LOC101250430, Aminopeptidase in Solanum lycopersicum

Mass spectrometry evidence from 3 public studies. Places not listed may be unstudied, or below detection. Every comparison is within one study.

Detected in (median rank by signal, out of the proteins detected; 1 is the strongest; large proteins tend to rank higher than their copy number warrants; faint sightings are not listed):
stamen  #290 of 2100 (1 study)
leaf  #870 of 2100 (1 study)

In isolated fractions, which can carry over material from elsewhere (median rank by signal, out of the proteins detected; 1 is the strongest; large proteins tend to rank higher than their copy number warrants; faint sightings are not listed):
phloem exudate  #250 of 1900 (1 study)